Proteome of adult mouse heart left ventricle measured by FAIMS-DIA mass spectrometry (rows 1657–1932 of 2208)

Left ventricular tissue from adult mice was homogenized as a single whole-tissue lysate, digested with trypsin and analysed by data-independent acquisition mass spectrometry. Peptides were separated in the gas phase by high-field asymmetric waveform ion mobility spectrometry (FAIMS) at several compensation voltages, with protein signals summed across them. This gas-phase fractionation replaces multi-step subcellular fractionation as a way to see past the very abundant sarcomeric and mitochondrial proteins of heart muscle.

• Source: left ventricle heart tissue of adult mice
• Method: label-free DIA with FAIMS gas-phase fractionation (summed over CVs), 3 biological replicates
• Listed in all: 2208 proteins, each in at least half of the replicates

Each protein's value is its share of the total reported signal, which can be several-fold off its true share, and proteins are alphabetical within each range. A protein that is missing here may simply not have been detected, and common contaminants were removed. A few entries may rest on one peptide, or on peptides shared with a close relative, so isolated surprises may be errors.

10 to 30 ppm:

| symbol | accession | name |
| --- | --- | --- |
| Aarsd1 | Q3THG9 | Alanyl-tRNA editing protein Aarsd1 |
| Acot6 | Q32Q92 | Acyl-coenzyme A thioesterase 6 |
| Acy1 | Q99JW2 | Aminoacylase-1 |
| Adipoq | Q60994 | Adiponectin |
| Agrn | A2ASQ1 | Agrin |
| Alpl | P09242 | Alkaline phosphatase, tissue-nonspecific isozyme |
| Ankh | Q9JHZ2 | Mineralization regulator ANKH |
| Anpep | P97449 | Aminopeptidase N |
| Apbb1 | Q9QXJ1 | Amyloid beta precursor protein binding family B member 1 |
| Arl1 | P61211 | ADP-ribosylation factor-like protein 1 |
| Atp5pf | P97450 | ATP synthase peripheral stalk subunit F6, mitochondrial |
| Bag6 | Q9Z1R2 | Large proline-rich protein BAG6 |
| Camk2g | Q923T9 | Calcium/calmodulin-dependent protein kinase type II subunit gamma |
| Capg | P24452 | Macrophage-capping protein |
| Cav3 | P51637 | Caveolin-3 |
| Cd200 | O54901 | OX-2 membrane glycoprotein |
| Cdh5 | P55284 | Cadherin-5 |
| Cebpzos | Q8BTE5 | Protein CEBPZOS |
| Chordc1 | Q9D1P4 | Cysteine and histidine-rich domain-containing protein 1 |
| Ckap4 | Q8BMK4 | Cytoskeleton-associated protein 4 |
| Ckap5 | A2AGT5 | Cytoskeleton-associated protein 5 |
| Clip1 | Q922J3 | CAP-Gly domain-containing linker protein 1 |
| Cnpy2 | Q9QXT0 | Protein canopy homolog 2 |
| Csnk2a1 | Q60737 | Casein kinase II subunit alpha |
| Cul1 | Q9WTX6 | Cullin-1 |
| Cul3 | Q9JLV5 | Cullin-3 |
| Dars2 | Q8BIP0 | Aspartate--tRNA ligase, mitochondrial |
| Dnajb6 | O54946 | DnaJ homolog subfamily B member 6 |
| Dpp9 | Q8BVG4 | Dipeptidyl peptidase 9 |
| Dynlt3 | P56387 | Dynein light chain Tctex-type 3 |
| Eef1b | O70251 | Elongation factor 1-beta |
| Egfr | Q01279 | Epidermal growth factor receptor |
| Eif2s2 | Q99L45 | Eukaryotic translation initiation factor 2 subunit 2 |
| Eif3m | Q99JX4 | Eukaryotic translation initiation factor 3 subunit M |
| Elavl1 | P70372 | ELAV-like protein 1 |
| Epb41l2 | O70318 | Band 4.1-like protein 2 |
| Epm2aip1 | Q8VEH5 | EPM2A-interacting protein 1 |
| Faf1 | P54731 | FAS-associated factor 1 |
| Fitm1 | Q91V79 | Fat storage-inducing transmembrane protein 1 |
| Fv1 | P70213 | Friend virus susceptibility protein 1 |
| Fyco1 | Q8VDC1 | FYVE and coiled-coil domain-containing protein 1 |
| Gfus | P23591 | GDP-L-fucose synthase |
| Gmppa | Q922H4 | Mannose-1-phosphate guanylyltransferase regulatory subunit alpha |
| Golt1b | Q9CR60 | Vesicle transport protein GOT1B |
| Gpcpd1 | Q8C0L9 | Glycerophosphocholine phosphodiesterase GPCPD1 |
| Grin2b | Q01097 | Glutamate receptor ionotropic, NMDA 2B |
| Gtf2i | Q9ESZ8 | General transcription factor II-I |
| Gtpbp1 | O08582 | GTP-binding protein 1 |
| Hars1 | Q61035 | Histidine--tRNA ligase, cytoplasmic |
| Hdgf | P51859 | Hepatoma-derived growth factor |
| Hnmt | Q91VF2 | Histamine N-methyltransferase |
| Kctd12 | Q6WVG3 | BTB/POZ domain-containing protein KCTD12 |
| Lancl1 | O89112 | Glutathione S-transferase LANCL1 |
| Lancl2 | Q9JJK2 | LanC-like protein 2 |
| Lasp1 | Q61792 | LIM and SH3 domain protein 1 |
| Lbr | Q3U9G9 | Delta(14)-sterol reductase LBR |
| Lipt2 | Q9D009 | Octanoyl-[acyl-carrier-protein]:protein N-octanoyltransferase LIPT2, mitochondrial |
| Lmf2 | Q8C3X8 | Lipase maturation factor 2 |
| Lrp1 | Q91ZX7 | Prolow-density lipoprotein receptor-related protein 1 |
| Map2k2 | Q63932 | Dual specificity mitogen-activated protein kinase kinase 2 |
| Map4 | P27546 | Microtubule-associated protein 4 |
| Metap2 | O08663 | Methionine aminopeptidase 2 |
| Micos10 | Q7TNS2 | MICOS complex subunit Mic10 |
| Mix23 | Q8R3Q6 | Protein MIX23 |
| Mmgt1 | Q8K273 | ER membrane protein complex subunit 5 |
| Mrpl22 | Q8BU88 | Large ribosomal subunit protein uL22m |
| Mrpl28 | Q9D1B9 | Large ribosomal subunit protein bL28m |
| Mrpl34 | Q99N91 | Large ribosomal subunit protein bL34m |
| Mrpl47 | Q8K2Y7 | Large ribosomal subunit protein uL29m |
| Mrps31 | Q61733 | Small ribosomal subunit protein mS31 |
| Mtatp8 | P03930 | ATP synthase F(0) complex subunit 8 |
| Mybbp1a | Q7TPV4 | Myb-binding protein 1A |
| Myo1b | P46735 | Unconventional myosin-Ib |
| Nagk | Q9QZ08 | N-acetyl-D-glucosamine kinase |
| Napa | Q9DB05 | Alpha-soluble NSF attachment protein |
| Nono | Q99K48 | Non-POU domain-containing octamer-binding protein |
| Nsf | P46460 | Vesicle-fusing ATPase |
| Nt5c3b | Q3UFY7 | 7-methylguanosine phosphate-specific 5'-nucleotidase |
| Nutf2 | P61971 | Nuclear transport factor 2 |
| Obsl1 | D3YYU8 | Obscurin-like protein 1 |
| Oxa1l | Q8BGA9 | Mitochondrial inner membrane protein OXA1L |
| P4ha2 | Q60716 | Prolyl 4-hydroxylase subunit alpha-2 |
| Pdlim3 | O70209 | PDZ and LIM domain protein 3 |
| Pecr | Q99MZ7 | Peroxisomal trans-2-enoyl-CoA reductase |
| Phkb | Q7TSH2 | Phosphorylase b kinase regulatory subunit beta |
| Pigs | Q6PD26 | GPI-anchor transamidase component PIGS |
| Plxnb2 | B2RXS4 | Plexin-B2 |
| Pnpla8 | Q8K1N1 | Calcium-independent phospholipase A2-gamma |
| Pon3 | Q62087 | Serum paraoxonase/lactonase 3 |
| Ppp6r3 | Q922D4 | Serine/threonine-protein phosphatase 6 regulatory subunit 3 |
| Prkab2 | Q6PAM0 | 5'-AMP-activated protein kinase subunit beta-2 |
| Prpf8 | Q99PV0 | Pre-mRNA-processing-splicing factor 8 |
| Psip1 | Q99JF8 | PC4 and SFRS1-interacting protein |
| Psmb4 | P99026 | Proteasome subunit beta type-4 |
| Psmb7 | P70195 | Proteasome subunit beta type-7 |
| Pyurf | Q9D1C3 | Protein preY, mitochondrial |
| Rbbp9 | O88851 | Serine hydrolase RBBP9 |
| Rbp4 | Q00724 | Retinol-binding protein 4 |
| Rexo2 | Q9D8S4 | Oligoribonuclease, mitochondrial |
| Rpl13a | P19253 | Large ribosomal subunit protein uL13 |
| Rpl21 | O09167 | Large ribosomal subunit protein eL21 |
| Rpl22 | P67984 | Large ribosomal subunit protein eL22 |
| Rpl27 | P61358 | Large ribosomal subunit protein eL27 |
| Rpl37a | P61514 | Large ribosomal subunit protein eL43 |
| Rps12 | P63323 | Small ribosomal subunit protein eS12 |
| Rps14 | P62264 | Small ribosomal subunit protein uS11 |
| Rps29 | P62274 | Small ribosomal subunit protein uS14 |
| Sec22b | O08547 | Vesicle-trafficking protein SEC22b |
| Serping1 | P97290 | Plasma protease C1 inhibitor |
| Sfpq | Q8VIJ6 | Splicing factor, proline- and glutamine-rich |
| Shmt1 | P50431 | Serine hydroxymethyltransferase, cytosolic |
| Slc2a1 | P17809 | Solute carrier family 2, facilitated glucose transporter member 1 |
| Smpd1 | Q04519 | Sphingomyelin phosphodiesterase |
| Smpd2 | O70572 | Sphingomyelin phosphodiesterase 2 |
| Smyd2 | Q8R5A0 | N-lysine methyltransferase SMYD2 |
| Sorbs3 | Q9R1Z8 | Vinexin |
| Steap4 | Q923B6 | Metalloreductase STEAP4 |
| Sugt1 | Q9CX34 | Protein SGT1 homolog |
| Syngr1 | O55100 | Synaptogyrin-1 |
| Tmem33 | Q9CR67 | Transmembrane protein 33 |
| Tollip | Q9QZ06 | Toll-interacting protein |
| Tor1aip1 | Q921T2 | Torsin-1A-interacting protein 1 |
| Tpm2 | P58774 | Tropomyosin beta chain |
| Tpm3 | P21107 | Tropomyosin alpha-3 chain |
| Ttll12 | Q3UDE2 | Tubulin--tyrosine ligase-like protein 12 |
| Txn2 | P97493 | Thioredoxin, mitochondrial |
| Ubac1 | Q8VDI7 | Ubiquitin-associated domain-containing protein 1 |
| Ube2g1 | P62254 | Ubiquitin-conjugating enzyme E2 G1 |
| Ube2k | P61087 | Ubiquitin-conjugating enzyme E2 K |
| Usp10 | P52479 | Ubiquitin carboxyl-terminal hydrolase 10 |
| Vps13a | Q5H8C4 | Intermembrane lipid transfer protein VPS13A |
| Vps35l | Q8BWQ6 | VPS35 endosomal protein-sorting factor-like |
| Vps4b | P46467 | Vacuolar protein sorting-associated protein 4B |
| Wdr37 | Q8CBE3 | WD repeat-containing protein 37 |

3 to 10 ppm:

| symbol | protein id | protein |
| --- | --- | --- |
| Acly | Q91V92 | ATP-citrate synthase |
| Acot1 | O55137 | Acyl-coenzyme A thioesterase 1 |
| Acox3 | Q9EPL9 | Peroxisomal acyl-coenzyme A oxidase 3 |
| Acsl6 | Q91WC3 | Long-chain-fatty-acid--CoA ligase 6 |
| Actl6a | Q9Z2N8 | Actin-like protein 6A |
| Adcy6 | Q01341 | Adenylate cyclase type 6 |
| Adrm1 | Q9JKV1 | Proteasomal ubiquitin receptor ADRM1 |
| Agt | P11859 | Angiotensinogen |
| Akt1 | P31750 | RAC-alpha serine/threonine-protein kinase |
| Aldh1a1 | P24549 | Aldehyde dehydrogenase 1A1 |
| Aldh1l2 | Q8K009 | Mitochondrial 10-formyltetrahydrofolate dehydrogenase |
| Alox5 | P48999 | Polyunsaturated fatty acid 5-lipoxygenase |
| Anp32b | Q9EST5 | Acidic leucine-rich nuclear phosphoprotein 32 family member B |
| Anxa11 | P97384 | Annexin A11 |
| Ap3b1 | Q9Z1T1 | AP-3 complex subunit beta-1 |
| Appl1 | Q8K3H0 | DCC-interacting protein 13-alpha |
| Arf4 | P61750 | ADP-ribosylation factor 4 |
| Arpin | Q9D0A3 | Arpin |
| Art1 | Q60935 | GPI-linked NAD(P)(+)--arginine ADP-ribosyltransferase 1 |
| Asrgl1 | Q8C0M9 | Isoaspartyl peptidase/L-asparaginase |
| Atp6v1c1 | Q9Z1G3 | V-type proton ATPase subunit C 1 |
| Btf3l4 | Q9CQH7 | Transcription factor BTF3 homolog 4 |
| C8g | Q8VCG4 | Complement component C8 gamma chain |
| Ccdc90b | Q8C3X2 | Coiled-coil domain-containing protein 90B, mitochondrial |
| Ccny | Q8BGU5 | Cyclin-Y |
| Cd9 | P40240 | CD9 antigen |
| Cept1 | Q8BGS7 | Choline/ethanolaminephosphotransferase 1 |
| Cmpk2 | Q3U5Q7 | UMP-CMP kinase 2, mitochondrial |
| Cpn2 | Q9DBB9 | Carboxypeptidase N subunit 2 |
| Cpt1a | P97742 | Carnitine O-palmitoyltransferase 1, liver isoform |
| Cyfip1 | Q7TMB8 | Cytoplasmic FMR1-interacting protein 1 |
| Cyp27a1 | Q9DBG1 | Sterol 26-hydroxylase, mitochondrial |
| Dcps | Q9DAR7 | m7GpppX diphosphatase |
| Ddx25 | Q9QY15 | ATP-dependent RNA helicase DDX25 |
| Dhx15 | O35286 | ATP-dependent RNA helicase DHX15 |
| Dhx30 | Q99PU8 | ATP-dependent RNA helicase DHX30 |
| Dnajc30 | P59041 | DnaJ homolog subfamily C member 30, mitochondrial |
| Drg1 | P32233 | Developmentally-regulated GTP-binding protein 1 |
| Echdc1 | Q9D9V3 | Ethylmalonyl-CoA decarboxylase |
| Eef1akmt1 | Q9CY45 | EEF1A lysine methyltransferase 1 |
| Eef1e1 | Q9D1M4 | Eukaryotic translation elongation factor 1 epsilon-1 |
| Eif2b5 | Q8CHW4 | Translation initiation factor eIF2B subunit epsilon |
| Eif2s1 | Q6ZWX6 | Eukaryotic translation initiation factor 2 subunit 1 |
| Eif3h | Q91WK2 | Eukaryotic translation initiation factor 3 subunit H |
| Eif4a3 | Q91VC3 | Eukaryotic initiation factor 4A-III |
| Eif4g3 | Q80XI3 | Eukaryotic translation initiation factor 4 gamma 3 |
| Eif5b | Q05D44 | Eukaryotic translation initiation factor 5B |
| Fam162a | Q9D6U8 | Protein FAM162A |
| Fkbp2 | P45878 | Peptidyl-prolyl cis-trans isomerase FKBP2 |
| Fsd2 | Q8BZ52 | Fibronectin type III and SPRY domain-containing protein 2 |
| Gatb | Q99JT1 | Glutamyl-tRNA(Gln) amidotransferase subunit B, mitochondrial |
| Glb1 | P23780 | Beta-galactosidase |
| Gmppb | Q8BTZ7 | Mannose-1-phosphate guanylyltransferase catalytic subunit beta |
| Gnai3 | Q9DC51 | Guanine nucleotide-binding protein G(i) subunit alpha-3 |
| Gsk3a | Q2NL51 | Glycogen synthase kinase-3 alpha |
| Hars2 | Q99KK9 | Histidine--tRNA ligase, mitochondrial |
| Higd2a | Q9CQJ1 | HIG1 domain family member 2A |
| Hnrnph1 | O35737 | Heterogeneous nuclear ribonucleoprotein H |
| Hsd11b1 | P50172 | 11-beta-hydroxysteroid dehydrogenase 1 |
| Hspbp1 | Q99P31 | Hsp70-binding protein 1 |
| Ipo4 | Q8VI75 | Importin-4 |
| Itm2b | O89051 | Integral membrane protein 2B |
| Lamp1 | P11438 | Lysosome-associated membrane glycoprotein 1 |
| Lipe | P54310 | Hormone-sensitive lipase |
| Lmcd1 | Q8VEE1 | LIM and cysteine-rich domains protein 1 |
| Lmf1 | Q3U3R4 | Lipase maturation factor 1 |
| Lmnb2 | P21619 | Lamin-B2 |
| Lrrc1 | Q80VQ1 | Leucine-rich repeat-containing protein 1 |
| Lrrc8c | Q8R502 | Volume-regulated anion channel subunit LRRC8C |
| Mapre1 | Q61166 | Microtubule-associated protein RP/EB family member 1 |
| Mapre3 | Q6PER3 | Microtubule-associated protein RP/EB family member 3 |
| Mecp2 | Q9Z2D6 | Methyl-CpG-binding protein 2 |
| Mfn2 | Q80U63 | Mitofusin-2 |
| Mief2 | Q5NCS9 | Mitochondrial dynamics protein MID49 |
| Mlip | Q5FW52 | Muscular LMNA-interacting protein |
| Mtg1 | Q8R2R6 | Mitochondrial ribosome-associated GTPase 1 |
| Mtor | Q9JLN9 | Serine/threonine-protein kinase mTOR |
| Myh10 | Q61879 | Myosin-10 |
| Naca | P70670 | Nascent polypeptide-associated complex subunit alpha, muscle-specific form |
| Nek7 | Q9ES74 | Serine/threonine-protein kinase Nek7 |
| Niban2 | Q8R1F1 | Protein Niban 2 |
| Npc1 | O35604 | NPC intracellular cholesterol transporter 1 |
| Nt5m | Q8VCE6 | 5'(3')-deoxyribonucleotidase, mitochondrial |
| Oma1 | Q9D8H7 | Metalloendopeptidase OMA1, mitochondrial |
| Ostf1 | Q62422 | Osteoclast-stimulating factor 1 |
| Pam16 | Q9CQV1 | Mitochondrial import inner membrane translocase subunit TIM16 |
| Pdcl3 | Q8BVF2 | Phosducin-like protein 3 |
| Pdia4 | P08003 | Protein disulfide-isomerase A4 |
| Pfkfb2 | P70265 | 6-phosphofructo-2-kinase/fructose-2,6-bisphosphatase 2 |
| Pi4k2a | Q2TBE6 | Phosphatidylinositol 4-kinase type 2-alpha |
| Pigk | Q9CXY9 | GPI-anchor transamidase |
| Plpp3 | Q99JY8 | Phospholipid phosphatase 3 |
| Ppic | P30412 | Peptidyl-prolyl cis-trans isomerase C |
| Ppp5c | Q60676 | Serine/threonine-protein phosphatase 5 |
| Pxdn | Q3UQ28 | Peroxidasin homolog |
| Rab3ip | Q68EF0 | Rab-3A-interacting protein |
| Rbpms | Q9WVB0 | RNA-binding protein with multiple splicing |
| Rdh13 | Q8CEE7 | Retinol dehydrogenase 13 |
| Rpl35 | Q6ZWV7 | Large ribosomal subunit protein uL29 |
| Rpl38 | Q9JJI8 | Large ribosomal subunit protein eL38 |
| Rtn4 | Q99P72 | Reticulon-4 |
| Scn5a | Q9JJV9 | Sodium channel protein type 5 subunit alpha |
| Sdsl | Q8R238 | Serine dehydratase-like |
| Sec61a1 | P61620 | Protein transport protein Sec61 subunit alpha isoform 1 |
| Serpind1 | P49182 | Heparin cofactor 2 |
| Sf3b1 | Q99NB9 | Splicing factor 3B subunit 1 |
| Sf3b3 | Q921M3 | Splicing factor 3B subunit 3 |
| Sirt2 | Q8VDQ8 | NAD-dependent protein deacetylase sirtuin-2 |
| Slk | O54988 | STE20-like serine/threonine-protein kinase |
| Snrnp200 | Q6P4T2 | U5 small nuclear ribonucleoprotein 200 kDa helicase |
| Sri | Q6P069 | Sorcin |
| Srp14 | P16254 | Signal recognition particle 14 kDa protein |
| Sspn | Q62147 | Sarcospan |
| Ssr3 | Q9DCF9 | Translocon-associated protein subunit gamma |
| Tapt1 | Q4VBD2 | Transmembrane anterior posterior transformation protein 1 |
| Tbc1d24 | Q3UUG6 | TBC1 domain family member 24 |
| Tgfbi | P82198 | Transforming growth factor-beta-induced protein ig-h3 |
| Thbs1 | P35441 | Thrombospondin-1 |
| Them4 | Q3UUI3 | Acyl-coenzyme A thioesterase THEM4 |
| Timm17a | Q9Z0V8 | Mitochondrial import inner membrane translocase subunit Tim17-A |
| Tmed4 | Q8R1V4 | Transmembrane emp24 domain-containing protein 4 |
| Tmed5 | Q9CXE7 | Transmembrane emp24 domain-containing protein 5 |
| Tmem126b | Q9D1R1 | Complex I assembly factor TMEM126B, mitochondrial |
| Tmem177 | Q8BPE4 | Transmembrane protein 177 |
| Tmx3 | Q8BXZ1 | Protein disulfide-isomerase TMX3 |
| Tnni3k | Q5GIG6 | Serine/threonine-protein kinase TNNI3K |
| Tnpo3 | Q6P2B1 | Transportin-3 |
| Tomm34 | Q9CYG7 | Mitochondrial import receptor subunit TOM34 |
| Tpmt | O55060 | Thiopurine S-methyltransferase |
| Tppp | Q7TQD2 | Tubulin polymerization-promoting protein |
| Trak1 | Q6PD31 | Trafficking kinesin-binding protein 1 |
| Txnip | Q8BG60 | Thioredoxin-interacting protein |
| Txnrd3 | Q99MD6 | Thioredoxin reductase 3 |
| Uap1 | Q91YN5 | UDP-N-acetylhexosamine pyrophosphorylase |
| Uap1l1 | Q3TW96 | UDP-N-acetylhexosamine pyrophosphorylase-like protein 1 |
| Ube3a | O08759 | Ubiquitin-protein ligase E3A |
| Ublcp1 | Q8BGR9 | Ubiquitin-like domain-containing CTD phosphatase 1 |
| Ubxn4 | Q8VCH8 | UBX domain-containing protein 4 |
| Urod | P70697 | Uroporphyrinogen decarboxylase |
| Vps16 | Q920Q4 | Vacuolar protein sorting-associated protein 16 homolog |
| Wipi1 | Q8R3E3 | WD repeat domain phosphoinositide-interacting protein 1 |
| Zc3h15 | Q3TIV5 | Zinc finger CCCH domain-containing protein 15 |